## SAUSA300_0089 (tRNA-dihydrouridine synthase), Staphylococcus aureus [A0A0H2XGZ4]

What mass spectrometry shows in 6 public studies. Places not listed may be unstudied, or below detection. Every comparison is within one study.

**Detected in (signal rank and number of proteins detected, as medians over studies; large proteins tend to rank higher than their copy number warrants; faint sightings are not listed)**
- cultured cells | #660 of 1500 (5 studies, 530 to 1100)

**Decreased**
- cells of Staphylococcus aureus USA300 LAC grown in TSB | 16 h vs 3 h of growth | 1.6x (n=4)
- Staphylococcus aureus USA300 JE2 cultures in BHI broth | cefazolin (16 µg/mL) vs untreated | 2x (n=3)
- Staphylococcus aureus JE2 (MRSA) cultures grown on agar | growth on bovine serum vs growth on BHI | 1.7x (n=5)
- Staphylococcus aureus JE2 (MRSA) cultures grown on agar | growth in milk vs growth on BHI | 2.5x (n=5)